## Homo sapiens PKP1 Plakophilin-1 [Q13835]

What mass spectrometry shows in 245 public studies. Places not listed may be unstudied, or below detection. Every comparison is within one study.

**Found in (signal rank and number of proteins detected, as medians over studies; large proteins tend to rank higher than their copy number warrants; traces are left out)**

• epidermis of skin equivalent  no. 31 of 3700 (1 study)
• organotypic epidermis  no. 49 of 6700 (1 study)
• esophagus  no. 54 of 2800 (6 studies, 36 to 420)
• skin organoid epidermis  no. 97 of 7100 (1 study)
• epidermis  no. 48 of 1400 (6 studies, 14 to 79)
• gingiva  no. 61 of 1400 (1 study)
• uterine fluid  no. 80 of 2400 (1 study)
• small airway  no. 88 of 2600 (1 study)
• hair shaft  no. 36 of 440 (3 studies, 20 to 39)
• head and neck squamous cell carcinoma tumor  no. 180 of 9200 (1 study)
• epithelium overlying fibroblastic foci  no. 93 of 2500 (1 study)
• esophageal epithelium  no. 93 of 2500 (1 study)
• honeycomb cyst airway  no. 120 of 3500 (1 study)
• cervix  no. 45 of 460 (1 study)
• oral squamous cell carcinoma tissue  no. 96 of 1700 (1 study)
• skin dermal-epidermal junction  no. 71 of 920 (1 study)
• tubulointerstitium  no. 87 of 1300 (1 study)
• skin  no. 110 of 1800 (16 studies, middle half 62 to 210)
• fingerprint skin  no. 21 of 57 (1 study)
• intracranial artery  no. 58 of 420 (1 study)
• N/TERT-1 keratinocytes  no. 280 of 6900 (1 study)
• naive B cells  no. 150 of 1800 (1 study)
• craniopharyngioma  no. 220 of 3600 (1 study)
• bronchial epithelial cells (Homo sapiens with Severe acute respiratory syndrome-related coronavirus)  no. 270 of 5400 (1 study)
• bronchial epithelial cells (Homo sapiens with Severe acute respiratory syndrome coronavirus 2)  no. 270 of 5400 (1 study)
• oral squamous cell carcinoma  no. 260 of 4600 (1 study)
• epidermal keratinocytes  no. 220 of 2900 (3 studies, 25 to 460)
• pancreatic stroma  no. 180 of 2000 (1 study)
• gingival crevicular fluid (Homo sapiens with microbial community)  no. 230 of 2500 (1 study)
• Ewing sarcoma cells  no. 480 of 7300 (1 study)
• pancreatic duct-like organoids  no. 390 of 4200 (1 study)
• endometrial organoids  no. 210 of 1100 (1 study)
• inner limiting membrane  no. 170 of 670 (1 study)
• skin epidermis  no. 100 of 240 (1 study)
• outer annulus fibrosus  no. 260 of 1500 (1 study)
• skin tumor  no. 540 of 6500 (1 study)
• exocrine pancreas parenchyma  no. 350 of 2500 (1 study)
• melanoma  no. 560 of 6100 (2 studies, 300 to 820)
• urine  no. 320 of 2000 (3 studies, 100 to 810)
• tonsil  no. 540 of 5000 (1 study)
• B cells  no. 350 of 2000 (1 study)
• inner annulus fibrosus  no. 260 of 970 (1 study)
• maternal-fetal contact region  no. 300 of 1200 (1 study)
• HBEC3-KT cells  no. 660 of 4600 (1 study)
• dermis  no. 490 of 2500 (2 studies, 410 to 570)
• NP/inner annulus fibrosus  no. 310 of 990 (1 study)
• amnion  no. 480 of 2100 (1 study)
• HaCaT cells  no. 490 of 2100 (9 studies, middle half 360 to 770)
• Purkinje cells  no. 630 of 3400 (1 study)
• gastric tumor stroma  no. 450 of 1500 (1 study)
• nucleus pulposus  no. 330 of 830 (1 study)
• kidney tubules  no. 830 of 5000 (1 study)
• A673 cells  no. 920 of 5900 (2 studies, 340 to 1500)
• saliva (microbial community with Homo sapiens)  no. 430 of 1200 (2 studies, 300 to 560)
• epiretinal membrane  no. 420 of 1200 (1 study)
• Ewing sarcoma xenograft tumors (Homo sapiens with Mus musculus)  no. 920 of 5600 (1 study)
• gastric tumor tissue  no. 480 of 1500 (1 study)
• bronchial epithelial cells  no. 760 of 3700 (3 studies, 270 to 850)
• transplanted colon organoids  no. 870 of 4700 (1 study)
• SCC-25 cells  no. 740 of 3300 (1 study)
• stratum corneum  no. 790 of 3500 (1 study)
• vagina (microbial community with Homo sapiens)  no. 300 of 520 (1 study)
• ventricular zone  no. 680 of 2600 (1 study)
• sputum  no. 640 of 2200 (2 studies, 130 to 1100)
• aqueous humor  no. 450 of 1100 (3 studies, 300 to 610)
• fibroblastic foci  no. 610 of 2000 (2 studies, 490 to 730)
• luminal progenitor cells  no. 1100 of 5800 (1 study)
• amniotic fluid cells  no. 730 of 2700 (1 study)
• arterial media  no. 370 of 670 (1 study)
• KYSE-270 cells  no. 1300 of 8300 (1 study)
• glomerulus  no. 560 of 1400 (5 studies, 87 to 780)
• lens capsule  no. 400 of 700 (2 studies, 220 to 580)
• outer foreskin  no. 410 of 600 (1 study)
• kidney cortex  no. 570 of 960 (1 study)
• PC-3 cells  no. 1500 of 6400 (9 studies, middle half 1400 to 1900)
• granulosa cells  no. 1400 of 5200 (2 studies, 930 to 1800)
• skeletal muscle fibers  no. 1000 of 2700 (2 studies, 680 to 1300)
• mature scar  no. 760 of 1400 (1 study)
• dental plaque (microbial community with Homo sapiens)  no. 1000 of 2500 (1 study)
• SUIT-2.028 cells  no. 860 of 1700 (1 study)
• monocytes  no. 1100 of 2600 (2 studies, 940 to 1200)
• sweat  no. 650 of 940 (1 study)
• lung tumor  no. 1800 of 6800 (2 studies, 440 to 3100)
• SCC13 cells  no. 1400 of 4400 (1 study)
• monocytes (Homo sapiens with Zika virus)  no. 1200 of 2800 (1 study)
• keratinocytes  no. 1500 of 4200 (4 studies, 340 to 1900)
• jejunal enteroids  no. 2000 of 6700 (1 study)
• nasal epithelium ALI culture (Homo sapiens with Severe acute respiratory syndrome coronavirus 2)  no. 1600 of 4300 (1 study)
• prostate  no. 1200 of 2500 (3 studies, 1200 to 1300)
• HBLAK cells  no. 1200 of 2400 (1 study)
• nasal epithelium ALI culture  no. 1600 of 4300 (1 study)
• gastric tumor tissue immune cells  no. 1000 of 1600 (1 study)
• HPDE cells  no. 1300 of 2500 (1 study)
• type 1 skeletal muscle fibers  no. 1100 of 1900 (1 study)
• pancreas  no. 2000 of 5500 (2 studies, 330 to 3600)
• bronchoalveolar lavage fluid  no. 1100 of 1800 (1 study)
• limbal epithelial stem cells  no. 1700 of 4100 (1 study)
• CuFi-5 cells  no. 1600 of 3700 (1 study)
• 3D bone model  no. 1600 of 3300 (1 study)
• lung  no. 2700 of 9800 (2 studies, 1700 to 3800)
• prostate cancer cells  no. 1900 of 4500 (2 studies, 230 to 3500)
• pheochromocytoma cells  no. 1700 of 3600 (1 study)
• thoracic aorta  no. 2300 of 6800 (1 study)
• pancreatic stellate cells  no. 1900 of 4200 (1 study)
• SCaBER cells  no. 2200 of 5400 (1 study)
• SaOS-2 cells  no. 2500 of 7000 (1 study)
• cortical plate  no. 1500 of 2600 (1 study)
• colon goblet cells  no. 2500 of 6800 (1 study)
• heart left ventricle  no. 2300 of 5500 (1 study)
• HSC-6 cells  no. 1700 of 3200 (1 study)
• HGEK-16 gingival keratinocytes  no. 1700 of 3100 (1 study)
• HPB-ALL cells  no. 1800 of 3200 (1 study)
• anus  no. 1600 of 2600 (1 study)
• hepatocyte spheroids  no. 2000 of 3700 (1 study)
• sperm  no. 2400 of 5000 (3 studies, 950 to 6000)
• BxPC-3 cells  no. 2000 of 3300 (3 studies, 1300 to 2200)
• myoblasts  no. 2100 of 3400 (1 study)
• HGEK-16 gingival keratinocytes (Homo sapiens with Aggregatibacter aphrophilus with Aggregatibacter actinomycetemcomitans)  no. 2000 of 3300 (1 study)
• intermediate monocytes  no. 2300 of 4100 (1 study)
• VCaP cells  no. 2800 of 6300 (2 studies, 1900 to 3800)
• A431 cells  no. 2900 of 6200 (2 studies, 2800 to 3000)
• OKF6/TERT1 cells  no. 2400 of 4100 (1 study)
• tear fluid  no. 2100 of 3200 (2 studies)
• prostate tumor orthograft (Homo sapiens with Mus musculus)  no. 2100 of 3100 (1 study)
• soleus muscle  no. 2600 of 4700 (2 studies, 1600 to 3600)
• cardiac organoids  no. 3100 of 6600 (1 study)
• LNCaP cells  no. 2800 of 5300 (2 studies, 2300 to 3300)
• HGEK-16 gingival keratinocytes (Homo sapiens with Aggregatibacter aphrophilus)  no. 2300 of 3300 (1 study)
• iPSC-derived astrocytes (Homo sapiens with JC polyomavirus)  no. 3500 of 7600 (1 study)
• colon organoids  no. 3400 of 7500 (1 study)
• placenta barrier model  no. 3400 of 7200 (1 study)
• hepatocytes  no. 2800 of 4600 (2 studies, 2700 to 2900)
• hepatic stellate cells  no. 3300 of 6400 (1 study)
• SW620 cells  no. 3700 of 7900 (1 study)
• myotubes  no. 2900 of 4800 (1 study)
• enteroids  no. 3400 of 6300 (1 study)
• LS1034 cells  no. 3800 of 7900 (1 study)
• cultured cancer cells  no. 4000 of 8300 (1 study)
• anterior lens capsule  no. 3300 of 5500 (1 study)
• liver sinusoidal endothelial cells  no. 3800 of 6800 (1 study)
• iPSC-derived endothelial cells  no. 3800 of 6700 (1 study)
• municipal wastewater influent (microbial community with Homo sapiens)  no. 4400 of 9000 (1 study)
• MCF7 cells  no. 4500 of 8600 (2 studies, 4000 to 5000)
• CD4+ CAR-T cells  no. 3500 of 5100 (1 study)
• SUM159PT cells  no. 3700 of 5500 (1 study)
• breast  no. 4000 of 5900 (3 studies, 1300 to 4800)
• ovarian tumor  no. 4500 of 7300 (1 study)
• Calu-3 cells (Homo sapiens with Severe acute respiratory syndrome coronavirus 2)  no. 4500 of 7400 (1 study)
• MFM223 and MDA-MB-231 cells  no. 4700 of 6900 (1 study)
• induced pluripotent stem cells  no. 5700 of 8500 (2 studies, 4800 to 6700)
• Merkel cell carcinoma xenograft tumor (Homo sapiens with Mus musculus)  no. 7000 of 11000 (1 study)

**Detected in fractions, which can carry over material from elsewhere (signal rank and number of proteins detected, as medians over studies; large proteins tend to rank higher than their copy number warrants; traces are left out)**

• skin, soluble ECM extract  no. 33 of 700 (1 study)
• skin, amyloid fibril extract  no. 71 of 1900 (1 study)
• colorectal cancer organoids, culture medium  no. 110 of 3700 (1 study)
• keratinocytes, integrin adhesion complexes  no. 79 of 1500 (1 study)
• K562 cells, SMA-resistant membranes  no. 96 of 710 (1 study)
• salivary pellicle, pellicle  no. 82 of 430 (1 study)
• NALM-6 cells, SMA-resistant membranes  no. 120 of 580 (1 study)
• salivary pellicle, 3-min pellicle  no. 140 of 470 (1 study)
• Jurkat cells, SMA-resistant membranes  no. 270 of 1500 (1 study)
• U2OS cells, SDS-insoluble fraction  no. 220 of 1000 (1 study)
• MCF7 cells, extracellular vesicles  no. 380 of 2600 (1 study)
• monocyte-derived macrophages, cell surface  no. 230 of 890 (1 study)
• skin, cellular extract  no. 360 of 1500 (1 study)
• urine, extracellular vesicles  no. 410 of 1500 (1 study)
• plasma cells, cell surface  no. 640 of 3500 (1 study)
• A549 cells, late endosomes (Homo sapiens with Influenza A virus)  no. 980 of 7200 (1 study)
• lung, extracellular vesicles  no. 500 of 1800 (1 study)
• platelets, secretome  no. 530 of 1900 (1 study)
• PC-3 cells, membranes  no. 900 of 4600 (1 study)
• A549 cells, early endosomes (Homo sapiens with Influenza A virus)  no. 1700 of 7400 (1 study)

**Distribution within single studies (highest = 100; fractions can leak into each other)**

• upper aerodigestive tract cancer cell lines 100, esophagus cancer cell lines 54, bone cancer cell lines 41, prostate cancer cell lines 11, down to stomach cancer cell lines 3
• HCC70 cells 100, HCC1187 cells 78, HCC1937 cells 38, HCC1569 cells 29, down to HCC1954 cells 14
• SUM149PT cells 100, HCC1143 cells 86, HCC38 cells 42, MCF7 cells 22, down to T47D cells 13
• HCC1599 cells 100, HCC1937 cells 79, SUM185PE cells 38, MDA-MB-468 cells 25, down to BT-549 cells 18
• KYSE-270 cells 100, TT cells 2, SU.86.86 cells 1, COR-L24 cells 1
• CAL-33 cells 100, HEK293T cells 11, Jurkat cells 10, SK-N-AS cells 8
• SNU-387 cells 100
• fractions of MDA-MB-231 cells: large extracellular vesicles 100, motile vesicles 17, blebbisomes 9, small extracellular vesicles 6

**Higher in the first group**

• about 26 weeks vs about 20 weeks of gestation, in albumin-depleted amniotic fluid from pregnant women: 1.6x (n=7)
• about 31-33 weeks vs about 20 weeks of gestation, in albumin-depleted amniotic fluid from pregnant women: 3.4x (n=7)
• about 31-33 weeks vs about 26 weeks of gestation, in albumin-depleted amniotic fluid from pregnant women: 2x (n=7)
• HIV-1 and SARS-CoV-2 co-infection vs mock, in primary human brain astrocytes cultured from healthy cortical tissue: 1.3x (n=3)
• SARS-CoV-2 infection (24 h) vs mock, in human Calu-3 cells: 1.6x (n=3)
• Barrett's esophagus vs normal esophagus, in esophageal biopsies from humans: 3.5x (n=5)
• filaggrin shRNA knockdown vs scrambled shRNA control, in human HaCaT keratinocyte cells transduced with lentiviral shRNA: 1.5x (n=4)
• V8 protease (24 h) vs vehicle control, in culture medium of human HaCaT keratinocytes: 2x (n=5)
• miR-940 overexpression vs control pre-miR transfection, in human HT-1080 fibrosarcoma cells: 1.5x (n=4)
• 25 µM mitragynine (24 h) vs DMSO vehicle, in human HT-29 colorectal adenocarcinoma cells: 1.5x (n=5)
• 50 µM mitragynine (24 h) vs DMSO vehicle, in human HT-29 colorectal adenocarcinoma cells: 3.4x (n=5)
• replicative senescent vs proliferative, in NP-40-insoluble fraction of human IMR90 lung fibroblasts: 2x (n=4)
• pro-fibrotic conditions (no bFGF, higher seeding density) vs control (bFGF), in decellularized extracellular matrix deposited by iPSC-derived cardiac fibroblasts: 3.5x (n=3)
• passage 0 vs day 17 of differentiation, in human induced pluripotent stem cells differentiated into keratinocytes in culture: 5.2x (n=5)
• squamous cell carcinoma vs adenocarcinoma, in early-stage non-small cell lung cancer tumours: 5.3x (n=32)
• 100 nM crenolanib vs DMSO control, in extracellular vesicles secreted by human MOLM-14 acute myeloid leukemia cells: 1.3x (n=3)
• IGF1 supplementation vs none, day 3 of differentiation, in primary human myotubes differentiated in culture from skeletal muscle myoblasts in serum-free medium: 1.6x (n=4)
• day 59 duct-like organoids vs day 13 pancreatic progenitors, in pancreatic cells differentiated in vitro from human embryonic stem cell line HUES8: 9.2x (n=3)
• GRASP55 knockout vs wild type, in secreted proteins in culture medium of human WI-26 fibroblasts: 1.8x (n=4)

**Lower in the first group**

• doxycycline-induced EWSR1-FLI1 knockdown vs untreated, in human A673 Ewing sarcoma cells with doxycycline-inducible EWSR1-FLI1 shRNA: 2.1x (n=3)
• triple-negative breast tumor vs matched adjacent non-tumor tissue, in surgically resected breast tissue from patients with triple-negative breast cancer: 4.2x (n=9)
• doxycycline-induced EWSR1-FLI1 knockdown vs untreated, in human CHLA-10 Ewing sarcoma cells with doxycycline-inducible EWSR1-FLI1 shRNA: 3.6x (n=3)
• L37AY40A mutant anastellin (30 µM, 24 h) vs untreated, in conditioned basal media from primary human coronary artery smooth muscle cells: 2.7x (n=3)
• active eosinophilic esophagitis vs controls without active disease, in esophageal biopsies from people: 1.9x (n=15)
• doxycycline-induced EWSR1-FLI1 knockdown vs untreated, in human EW-22 Ewing sarcoma cells with doxycycline-inducible EWSR1-FLI1 shRNA: 1.9x (n=3)
• doxycycline-induced EWSR1-ERG knockdown vs untreated, in human EW-3 Ewing sarcoma cells with doxycycline-inducible EWSR1-ERG shRNA: 1.5x (n=3)
• doxycycline-induced EWSR1-FLI1 knockdown vs untreated, in human EW-7 Ewing sarcoma cells with doxycycline-inducible EWSR1-FLI1 shRNA: 2.9x (n=3)
• UVA irradiation (24 h) vs unirradiated, in human HaCaT keratinocyte cell line: 2.9x (n=5)
• Inflachromene (5 days) vs untreated, in proliferative early-passage human IMR90 lung fibroblasts: 6.2x (n=3)
• lesional vs non-lesional skin of psoriasis patients, in laser-microdissected inner epidermis (excluding stratum corneum) of human skin biopsies: 1.5x (n=8)
• TNFα and IL-1β stimulation (14 days) vs unstimulated, in small extracellular vesicles from the supernatant of human iPSC-derived astrocytes: 2.1x (n=5)
• LNCaP prostate cancer cells vs benign RWPE-1 cells, both in MEM, in human LNCaP prostate cancer cells vs human RWPE-1 benign prostate epithelial cells: 3.6x (n=3)
• lung adenocarcinoma vs squamous cell carcinoma, in formalin-fixed paraffin-embedded non-small cell lung cancer tissue: 14x (n=14)
• tamoxifen-resistant (TAMR) cells with 4-hydroxytamoxifen vs parental cells in normal medium, in human MCF7 breast cancer cells: quantified only in parental (n=3)
• doxycycline-induced EWSR1-FLI1 knockdown vs untreated, in human MHH-ES-1 Ewing sarcoma cells with doxycycline-inducible EWSR1-FLI1 shRNA: 1.7x (n=3)
• wheldone (1 µM, 24 h) vs DMSO, in human OV231 ovarian cancer cells: 1.6x (n=3)
• long-term zinc treatment vs untreated, in human PC-3 prostate cancer cells: 8.7x (n=3)
• PC3 prostate cancer cells vs benign RWPE-1 cells, both in MEM, in human PC3 prostate cancer cells vs human RWPE-1 benign prostate epithelial cells: 2x (n=3)
• compound T (48 h) vs DMSO, in human PC3 cells: 3.7x (n=3)
• doxycycline-induced EWSR1-FLI1 knockdown vs untreated, in human RD-ES Ewing sarcoma cells with doxycycline-inducible EWSR1-FLI1 shRNA: 4.7x (n=3)
• doxycycline-induced EWSR1-FLI1 knockdown vs untreated, in human RH-1 Ewing sarcoma cells with doxycycline-inducible EWSR1-FLI1 shRNA: 1.6x (n=3)
• 0.22 um filtration vs non-processed, in stimulated whole saliva pooled from healthy adult volunteers: quantified only in Non-processed (n=3)
• doxycycline-induced EWSR1-FLI1 knockdown vs untreated, in human SK-ES-1 Ewing sarcoma cells with doxycycline-inducible EWSR1-FLI1 shRNA: 1.9x (n=3)
• lesional vs normally looking skin of psoriasis patients, in skin biopsies of human volunteers and psoriasis patients: 1.9x (n=5)
• TNF plus cycloheximide (24 h) vs before treatment, in culture supernatant of human THP-1 cells: 3.8x (n=4)

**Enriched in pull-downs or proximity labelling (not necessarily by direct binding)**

• CD9-TurboID vs cytosolic TurboID, 30 min biotin, in streptavidin pull-downs of biotinylated proteins from CD9-knockout human A549 lung epithelial cells: quantified only in CD9 uninfected 30 min (n=3)
• CD9-TurboID vs cytosolic TurboID, 60 min biotin, in streptavidin pull-downs of biotinylated proteins from CD9-knockout human A549 lung epithelial cells: 33x (n=3)
• TurboID-TMEM120A vs TurboID-NES, in streptavidin pull-downs from ER membrane fractions of human HEK293T cells treated with oleic acid: 4.2x (n=3)
• FLAG-BAD pull-down vs empty vector pull-down, in anti-FLAG pull-downs from human HKE3 colon cancer cells: 10x (n=6)
• StcE E447D pull-down vs unenriched lysate, in StcE E447D mucin pull-downs from human OVCAR-3 ovarian cancer cell lysate vs human OVCAR-3 ovarian cancer cell lysate: 14x (n=3)
• AR pull-down vs normal rabbit serum control pull-down, both with DHT for 2 h, in RIME chromatin pull-downs from human VCaP cells: quantified only in AR DMSO DHT (n=3)

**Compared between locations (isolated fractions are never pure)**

• late vs early endosomes, infected without amphotericin B, in Homo sapiens A549 cells: 2.4x higher (n=3)
• adipocyte-fraction EVs vs stromal vascular fraction EVs, in Homo sapiens extracellular vesicles: 4.3x lower (n=11)
• immune-enriched vs tumor-enriched cellular neighborhood, in archival FFPE triple-negative breast cancer tissue, laser-microdissected cellular neighborhoods: 2.8x higher (n=4)
• isolated cerebral vessels vs bulk cortical tissue, in cortical brain tissue of healthy adult humans: 5.8x higher (n=4)
• cultured fibroblasts vs cultured keratinocytes, in Homo sapiens: quantified only in keratinocytes (n=5)
• fibroblastic foci vs IPF alveoli, in laser-capture microdissected formalin-fixed lung tissue from humans: 5x lower (n=12)
• extracellular vesicle fraction vs soluble factor fraction, in serum-free conditioned medium of human MRC5 lung fibroblasts: quantified only in EV fraction (n=5)
• SCC-25 cells vs HSC-6 cells, in Homo sapiens: 3.9x higher (n=3)

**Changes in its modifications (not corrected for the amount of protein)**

• S4 phosphorylation (Q13835): hypoxia and glucose deprivation vs normoxia and glucose-replete, in human 5637 bladder cancer cells: 4.1x lower (n=3)